## CHLRE_11g481126v5 (Oxidoreductase FAD/NAD(P)-binding domain-containing protein), Chlamydomonas reinhardtii

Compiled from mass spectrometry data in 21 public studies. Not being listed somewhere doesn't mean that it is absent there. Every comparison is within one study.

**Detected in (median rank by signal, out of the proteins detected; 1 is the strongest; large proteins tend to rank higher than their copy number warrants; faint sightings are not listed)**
cultured cells; rank 390 of 2600 (19 studies, middle half 350 to 530)

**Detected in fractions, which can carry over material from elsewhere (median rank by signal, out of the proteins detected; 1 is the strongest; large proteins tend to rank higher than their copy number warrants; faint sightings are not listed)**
cultured cells, thylakoid membranes; rank 190 of 1300 (1 study)
cultured cells, mitochondria; rank 140 of 600 (1 study)
cultured cells, thylakoids; rank 500 of 2200 (1 study)